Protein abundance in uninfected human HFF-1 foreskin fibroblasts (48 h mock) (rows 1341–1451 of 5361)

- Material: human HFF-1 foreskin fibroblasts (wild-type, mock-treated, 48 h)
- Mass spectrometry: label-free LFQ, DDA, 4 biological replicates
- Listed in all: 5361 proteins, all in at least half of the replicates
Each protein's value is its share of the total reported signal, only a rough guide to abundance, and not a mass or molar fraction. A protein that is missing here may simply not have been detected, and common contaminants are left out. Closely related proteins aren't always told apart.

{"Rank": 1341, "Gene": "COPS3", "Accession": "Q9UNS2", "Protein": "COP9 signalosome complex subunit 3", "Amount (ppm)": 100}
{"Rank": 1342, "Gene": "GSTM2", "Accession": "P28161", "Protein": "Glutathione S-transferase Mu 2", "Amount (ppm)": 100}
{"Rank": 1343, "Gene": "SMCHD1", "Accession": "A6NHR9", "Protein": "Structural maintenance of chromosomes flexible hinge domain-containing protein 1", "Amount (ppm)": 100}
{"Rank": 1344, "Gene": "COPS5", "Accession": "Q92905", "Protein": "COP9 signalosome complex subunit 5", "Amount (ppm)": 100}
{"Rank": 1345, "Gene": "SRP54", "Accession": "P61011", "Protein": "Signal recognition particle subunit SRP54", "Amount (ppm)": 100}
{"Rank": 1346, "Gene": "DYNC1LI2", "Accession": "O43237", "Protein": "Cytoplasmic dynein 1 light intermediate chain 2", "Amount (ppm)": 100}
{"Rank": 1347, "Gene": "PML", "Accession": "P29590", "Protein": "Protein PML", "Amount (ppm)": 100}
{"Rank": 1348, "Gene": "CFL2", "Accession": "Q9Y281", "Protein": "Cofilin-2", "Amount (ppm)": 100}
{"Rank": 1349, "Gene": "GATD3", "Accession": "P0DPI2", "Protein": "Glutamine amidotransferase-like class 1 domain-containing protein 3, mitochondrial", "Amount (ppm)": 99}
{"Rank": 1350, "Gene": "OTUB1", "Accession": "Q96FW1", "Protein": "Ubiquitin thioesterase OTUB1", "Amount (ppm)": 99}
{"Rank": 1351, "Gene": "MCTS1", "Accession": "Q9ULC4", "Protein": "Malignant T-cell-amplified sequence 1", "Amount (ppm)": 99}
{"Rank": 1352, "Gene": "MBNL1", "Accession": "Q9NR56", "Protein": "Muscleblind-like protein 1", "Amount (ppm)": 99}
{"Rank": 1353, "Gene": "PLRG1", "Accession": "O43660", "Protein": "Pleiotropic regulator 1", "Amount (ppm)": 99}
{"Rank": 1354, "Gene": "PBXIP1", "Accession": "Q96AQ6", "Protein": "Pre-B-cell leukemia transcription factor-interacting protein 1", "Amount (ppm)": 98}
{"Rank": 1355, "Gene": "EIF3K", "Accession": "Q9UBQ5", "Protein": "Eukaryotic translation initiation factor 3 subunit K", "Amount (ppm)": 98}
{"Rank": 1356, "Gene": "CYB5A", "Accession": "P00167", "Protein": "Cytochrome b5", "Amount (ppm)": 98}
{"Rank": 1357, "Gene": "PPM1G", "Accession": "O15355", "Protein": "Protein phosphatase 1G", "Amount (ppm)": 98}
{"Rank": 1358, "Gene": "NDUFV3", "Accession": "P56181", "Protein": "NADH dehydrogenase [ubiquinone] flavoprotein 3, mitochondrial", "Amount (ppm)": 98}
{"Rank": 1359, "Gene": "ARFGEF1", "Accession": "Q9Y6D6", "Protein": "Brefeldin A-inhibited guanine nucleotide-exchange protein 1", "Amount (ppm)": 98}
{"Rank": 1360, "Gene": "ACSL4", "Accession": "O60488", "Protein": "Long-chain-fatty-acid--CoA ligase 4", "Amount (ppm)": 98}
{"Rank": 1361, "Gene": "DHRS7", "Accession": "Q9Y394", "Protein": "Dehydrogenase/reductase SDR family member 7", "Amount (ppm)": 98}
{"Rank": 1362, "Gene": "IVD", "Accession": "P26440", "Protein": "Isovaleryl-CoA dehydrogenase, mitochondrial", "Amount (ppm)": 98}
{"Rank": 1363, "Gene": "SPTLC1", "Accession": "O15269", "Protein": "Serine palmitoyltransferase 1", "Amount (ppm)": 97}
{"Rank": 1364, "Gene": "AP3M1", "Accession": "Q9Y2T2", "Protein": "AP-3 complex subunit mu-1", "Amount (ppm)": 97}
{"Rank": 1365, "Gene": "SRSF10", "Accession": "O75494", "Protein": "Serine/arginine-rich splicing factor 10", "Amount (ppm)": 97}
{"Rank": 1366, "Gene": "NRDC", "Accession": "O43847", "Protein": "Nardilysin", "Amount (ppm)": 97}
{"Rank": 1367, "Gene": "RAB34", "Accession": "Q9BZG1", "Protein": "Ras-related protein Rab-34", "Amount (ppm)": 97}
{"Rank": 1368, "Gene": "MOV10", "Accession": "Q9HCE1", "Protein": "Helicase MOV-10", "Amount (ppm)": 96}
{"Rank": 1369, "Gene": "RFTN1", "Accession": "Q14699", "Protein": "Raftlin", "Amount (ppm)": 96}
{"Rank": 1370, "Gene": "FDPS", "Accession": "P14324", "Protein": "Farnesyl pyrophosphate synthase", "Amount (ppm)": 96}
{"Rank": 1371, "Gene": "SNRNP40", "Accession": "Q96DI7", "Protein": "U5 small nuclear ribonucleoprotein 40 kDa protein", "Amount (ppm)": 96}
{"Rank": 1372, "Gene": "PRRC2A", "Accession": "P48634", "Protein": "Protein PRRC2A", "Amount (ppm)": 96}
{"Rank": 1373, "Gene": "OXSR1", "Accession": "O95747", "Protein": "Serine/threonine-protein kinase OSR1", "Amount (ppm)": 96}
{"Rank": 1374, "Gene": "RPA1", "Accession": "P27694", "Protein": "Replication protein A 70 kDa DNA-binding subunit", "Amount (ppm)": 96}
{"Rank": 1375, "Gene": "MAGED2", "Accession": "Q9UNF1", "Protein": "Melanoma-associated antigen D2", "Amount (ppm)": 96}
{"Rank": 1376, "Gene": "HEATR1", "Accession": "Q9H583", "Protein": "HEAT repeat-containing protein 1", "Amount (ppm)": 96}
{"Rank": 1377, "Gene": "PEPD", "Accession": "P12955", "Protein": "Xaa-Pro dipeptidase", "Amount (ppm)": 96}
{"Rank": 1378, "Gene": "SMARCA4", "Accession": "P51532", "Protein": "SWI/SNF-related matrix-associated actin-dependent regulator of chromatin subfamily A member 4", "Amount (ppm)": 96}
{"Rank": 1379, "Gene": "RBBP4", "Accession": "Q09028", "Protein": "Histone-binding protein RBBP4", "Amount (ppm)": 96}
{"Rank": 1380, "Gene": "NPLOC4", "Accession": "Q8TAT6", "Protein": "Nuclear protein localization protein 4 homolog", "Amount (ppm)": 95}
{"Rank": 1381, "Gene": "SGSH", "Accession": "P51688", "Protein": "N-sulphoglucosamine sulphohydrolase", "Amount (ppm)": 95}
{"Rank": 1382, "Gene": "TMTC3", "Accession": "Q6ZXV5", "Protein": "Protein O-mannosyl-transferase TMTC3", "Amount (ppm)": 95}
{"Rank": 1383, "Gene": "CPOX", "Accession": "P36551", "Protein": "Oxygen-dependent coproporphyrinogen-III oxidase, mitochondrial", "Amount (ppm)": 95}
{"Rank": 1384, "Gene": "PFAS", "Accession": "O15067", "Protein": "Phosphoribosylformylglycinamidine synthase", "Amount (ppm)": 95}
{"Rank": 1385, "Gene": "ADD3", "Accession": "Q9UEY8", "Protein": "Gamma-adducin", "Amount (ppm)": 94}
{"Rank": 1386, "Gene": "RAB32", "Accession": "Q13637", "Protein": "Ras-related protein Rab-32", "Amount (ppm)": 94}
{"Rank": 1387, "Gene": "NXN", "Accession": "Q6DKJ4", "Protein": "Nucleoredoxin", "Amount (ppm)": 94}
{"Rank": 1388, "Gene": "RAB21", "Accession": "Q9UL25", "Protein": "Ras-related protein Rab-21", "Amount (ppm)": 94}
{"Rank": 1389, "Gene": "HPRT1", "Accession": "P00492", "Protein": "Hypoxanthine-guanine phosphoribosyltransferase", "Amount (ppm)": 94}
{"Rank": 1390, "Gene": "PIGS", "Accession": "Q96S52", "Protein": "GPI-anchor transamidase component PIGS", "Amount (ppm)": 93}
{"Rank": 1391, "Gene": "RHEB", "Accession": "Q15382", "Protein": "GTP-binding protein Rheb", "Amount (ppm)": 93}
{"Rank": 1392, "Gene": "ARL1", "Accession": "P40616", "Protein": "ADP-ribosylation factor-like protein 1", "Amount (ppm)": 93}
{"Rank": 1393, "Gene": "RAD50", "Accession": "Q92878", "Protein": "DNA repair protein RAD50", "Amount (ppm)": 93}
{"Rank": 1394, "Gene": "TLN2", "Accession": "Q9Y4G6", "Protein": "Talin-2", "Amount (ppm)": 93}
{"Rank": 1395, "Gene": "NUDT5", "Accession": "Q9UKK9", "Protein": "ADP-sugar pyrophosphatase", "Amount (ppm)": 93}
{"Rank": 1396, "Gene": "GBP1", "Accession": "P32455", "Protein": "Guanylate-binding protein 1", "Amount (ppm)": 93}
{"Rank": 1397, "Gene": "KPNA6", "Accession": "O60684", "Protein": "Importin subunit alpha-7", "Amount (ppm)": 93}
{"Rank": 1398, "Gene": "GPNMB", "Accession": "Q14956", "Protein": "Transmembrane glycoprotein NMB", "Amount (ppm)": 93}
{"Rank": 1399, "Gene": "EEF1E1", "Accession": "O43324", "Protein": "Eukaryotic translation elongation factor 1 epsilon-1", "Amount (ppm)": 93}
{"Rank": 1400, "Gene": "SP100", "Accession": "P23497", "Protein": "Nuclear autoantigen Sp-100", "Amount (ppm)": 93}
{"Rank": 1401, "Gene": "PDXK", "Accession": "O00764", "Protein": "Pyridoxal kinase", "Amount (ppm)": 93}
{"Rank": 1402, "Gene": "RRM1", "Accession": "P23921", "Protein": "Ribonucleoside-diphosphate reductase large subunit", "Amount (ppm)": 93}
{"Rank": 1403, "Gene": "TOMM22", "Accession": "Q9NS69", "Protein": "Mitochondrial import receptor subunit TOM22 homolog", "Amount (ppm)": 93}
{"Rank": 1404, "Gene": "CYB5B", "Accession": "O43169", "Protein": "Cytochrome b5 type B", "Amount (ppm)": 93}
{"Rank": 1405, "Gene": "PSIP1", "Accession": "O75475", "Protein": "PC4 and SFRS1-interacting protein", "Amount (ppm)": 92}
{"Rank": 1406, "Gene": "PHPT1", "Accession": "Q9NRX4", "Protein": "14 kDa phosphohistidine phosphatase", "Amount (ppm)": 92}
{"Rank": 1407, "Gene": "YLPM1", "Accession": "P49750", "Protein": "YLP motif-containing protein 1", "Amount (ppm)": 92}
{"Rank": 1408, "Gene": "ATP6V0D1", "Accession": "P61421", "Protein": "V-type proton ATPase subunit d 1", "Amount (ppm)": 92}
{"Rank": 1409, "Gene": "ARHGEF2", "Accession": "Q92974", "Protein": "Rho guanine nucleotide exchange factor 2", "Amount (ppm)": 92}
{"Rank": 1410, "Gene": "PTGIS", "Accession": "Q16647", "Protein": "Prostacyclin synthase", "Amount (ppm)": 92}
{"Rank": 1411, "Gene": "DDAH1", "Accession": "O94760", "Protein": "N(G),N(G)-dimethylarginine dimethylaminohydrolase 1", "Amount (ppm)": 92}
{"Rank": 1412, "Gene": "ENG", "Accession": "P17813", "Protein": "Endoglin", "Amount (ppm)": 91}
{"Rank": 1413, "Gene": "ARF6", "Accession": "P62330", "Protein": "ADP-ribosylation factor 6", "Amount (ppm)": 91}
{"Rank": 1414, "Gene": "CELF1", "Accession": "Q92879", "Protein": "CUGBP Elav-like family member 1", "Amount (ppm)": 91}
{"Rank": 1415, "Gene": "SART1", "Accession": "O43290", "Protein": "U4/U6.U5 tri-snRNP-associated protein 1", "Amount (ppm)": 91}
{"Rank": 1416, "Gene": "NDUFV1", "Accession": "P49821", "Protein": "NADH dehydrogenase [ubiquinone] flavoprotein 1, mitochondrial", "Amount (ppm)": 91}
{"Rank": 1417, "Gene": "DDX24", "Accession": "Q9GZR7", "Protein": "ATP-dependent RNA helicase DDX24", "Amount (ppm)": 91}
{"Rank": 1418, "Gene": "RBM8A", "Accession": "Q9Y5S9", "Protein": "RNA-binding protein 8A", "Amount (ppm)": 91}
{"Rank": 1419, "Gene": "RRP12", "Accession": "Q5JTH9", "Protein": "RRP12-like protein", "Amount (ppm)": 91}
{"Rank": 1420, "Gene": "SH3BGRL", "Accession": "O75368", "Protein": "Adapter SH3BGRL", "Amount (ppm)": 91}
{"Rank": 1421, "Gene": "MFGE8", "Accession": "Q08431", "Protein": "Lactadherin", "Amount (ppm)": 91}
{"Rank": 1422, "Gene": "PTPN11", "Accession": "Q06124", "Protein": "Tyrosine-protein phosphatase non-receptor type 11", "Amount (ppm)": 91}
{"Rank": 1423, "Gene": "ICAM1", "Accession": "P05362", "Protein": "Intercellular adhesion molecule 1", "Amount (ppm)": 91}
{"Rank": 1424, "Gene": "STAT2", "Accession": "P52630", "Protein": "Signal transducer and activator of transcription 2", "Amount (ppm)": 91}
{"Rank": 1425, "Gene": "PYCR2", "Accession": "Q96C36", "Protein": "Pyrroline-5-carboxylate reductase 2", "Amount (ppm)": 91}
{"Rank": 1426, "Gene": "USP39", "Accession": "Q53GS9", "Protein": "Ubiquitin carboxyl-terminal hydrolase 39", "Amount (ppm)": 91}
{"Rank": 1427, "Gene": "STIM1", "Accession": "Q13586", "Protein": "Stromal interaction molecule 1", "Amount (ppm)": 90}
{"Rank": 1428, "Gene": "STX12", "Accession": "Q86Y82", "Protein": "Syntaxin-12", "Amount (ppm)": 90}
{"Rank": 1429, "Gene": "NPTN", "Accession": "Q9Y639", "Protein": "Neuroplastin", "Amount (ppm)": 90}
{"Rank": 1430, "Gene": "CLPX", "Accession": "O76031", "Protein": "ATP-dependent clpX-like chaperone, mitochondrial", "Amount (ppm)": 90}
{"Rank": 1431, "Gene": "PFDN2", "Accession": "Q9UHV9", "Protein": "Prefoldin subunit 2", "Amount (ppm)": 90}
{"Rank": 1432, "Gene": "CTSC", "Accession": "P53634", "Protein": "Dipeptidyl peptidase 1", "Amount (ppm)": 90}
{"Rank": 1433, "Gene": "BYSL", "Accession": "Q13895", "Protein": "Bystin", "Amount (ppm)": 90}
{"Rank": 1434, "Gene": "POLR2B", "Accession": "P30876", "Protein": "DNA-directed RNA polymerase II subunit RPB2", "Amount (ppm)": 90}
{"Rank": 1435, "Gene": "DPY30", "Accession": "Q9C005", "Protein": "Protein dpy-30 homolog", "Amount (ppm)": 90}
{"Rank": 1436, "Gene": "SLK", "Accession": "Q9H2G2", "Protein": "STE20-like serine/threonine-protein kinase", "Amount (ppm)": 90}
{"Rank": 1437, "Gene": "FGF2", "Accession": "P09038", "Protein": "Fibroblast growth factor 2", "Amount (ppm)": 90}
{"Rank": 1438, "Gene": "AFG3L2", "Accession": "Q9Y4W6", "Protein": "Mitochondrial inner membrane m-AAA protease component AFG3L2", "Amount (ppm)": 90}
{"Rank": 1439, "Gene": "VPS4B", "Accession": "O75351", "Protein": "Vacuolar protein sorting-associated protein 4B", "Amount (ppm)": 90}
{"Rank": 1440, "Gene": "SLIRP", "Accession": "Q9GZT3", "Protein": "SRA stem-loop-interacting RNA-binding protein, mitochondrial", "Amount (ppm)": 90}
{"Rank": 1441, "Gene": "ERLIN1", "Accession": "O75477", "Protein": "Erlin-1", "Amount (ppm)": 90}
{"Rank": 1442, "Gene": "PNPT1", "Accession": "Q8TCS8", "Protein": "Polyribonucleotide nucleotidyltransferase 1, mitochondrial", "Amount (ppm)": 90}
{"Rank": 1443, "Gene": "CLPTM1", "Accession": "O96005", "Protein": "Putative lipid scramblase CLPTM1", "Amount (ppm)": 90}
{"Rank": 1444, "Gene": "BTF3L4", "Accession": "Q96K17", "Protein": "Transcription factor BTF3 homolog 4", "Amount (ppm)": 90}
{"Rank": 1445, "Gene": "ATP5F1D", "Accession": "P30049", "Protein": "ATP synthase F(1) complex subunit delta, mitochondrial", "Amount (ppm)": 90}
{"Rank": 1446, "Gene": "PLCB3", "Accession": "Q01970", "Protein": "1-phosphatidylinositol 4,5-bisphosphate phosphodiesterase beta-3", "Amount (ppm)": 90}
{"Rank": 1447, "Gene": "PCOLCE", "Accession": "Q15113", "Protein": "Procollagen C-endopeptidase enhancer 1", "Amount (ppm)": 89}
{"Rank": 1448, "Gene": "MAVS", "Accession": "Q7Z434", "Protein": "Mitochondrial antiviral-signaling protein", "Amount (ppm)": 89}
{"Rank": 1449, "Gene": "TIAL1", "Accession": "Q01085", "Protein": "Nucleolysin TIAR", "Amount (ppm)": 89}
{"Rank": 1450, "Gene": "RBM25", "Accession": "P49756", "Protein": "RNA-binding protein 25", "Amount (ppm)": 89}
{"Rank": 1451, "Gene": "NCAPD2", "Accession": "Q15021", "Protein": "Condensin complex subunit 1", "Amount (ppm)": 89}